Caenorhabditis elegans Inorganic pyrophosphatase 1 (pyp-1)

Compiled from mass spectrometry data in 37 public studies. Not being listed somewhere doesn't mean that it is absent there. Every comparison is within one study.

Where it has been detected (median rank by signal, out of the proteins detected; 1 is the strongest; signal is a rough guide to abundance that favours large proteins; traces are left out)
* dauer larva; #110 of 3100 (1 study)
* larva; #170 of 3300 (1 study)
* whole organism; #210 of 3800 (7 studies, 140 to 270)
* whole body; #240 of 4700 (11 studies, middle half 190 to 370)
* whole worm; #140 of 1400 (1 study)
* L4 larva; #250 of 3800 (2 studies, 230 to 280)
* whole animal; #270 of 4300 (5 studies, 110 to 590)
* gonad; #240 of 2500 (1 study)
* embryo; #210 of 1900 (1 study)
* gravid adult; #390 of 3400 (1 study)
* intestine; #320 of 2100 (1 study)
* whole body (Caenorhabditis elegans with Salmonella enterica); #130 of 320 (1 study)
* young adult; #450 of 3000 (4 studies, 220 to 960)
* germline; #230 of 720 (1 study)
* adult worm; #420 of 2100 (1 study)

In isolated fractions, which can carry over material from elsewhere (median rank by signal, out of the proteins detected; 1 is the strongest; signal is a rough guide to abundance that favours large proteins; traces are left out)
* whole-animal lysate, soluble fraction; #61 of 4000 (1 study)
* whole animal, insoluble fraction; #440 of 3900 (1 study)
* L4 larva, mitochondria; #580 of 5900 (1 study)
* whole animal, polysomes; #460 of 2900 (1 study)

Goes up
* single whole adult Caenorhabditis elegans worms | adult day 5 vs adult day 1 | 1.5x (n=11)
* insoluble fraction of lysate from non-synchronized hsp-17 deletion Caenorhabditis elegans heated at 37 °C | added Sip1 vs no added chaperone | 30x (n=4)
* whole adult C. elegans worms | day 5 vs day 1 of adulthood, wild type | 1.6x (n=4)
* whole day 5 adult Caenorhabditis elegans worms | rpn-6 RNAi vs empty vector RNAi | 1.5x (n=3)

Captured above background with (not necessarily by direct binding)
* anti-GFP immunoprecipitates from extracts of Caenorhabditis elegans embryos | TEBP-2::GFP IP vs untagged N2 IP | 2x (n=4, technical repeats)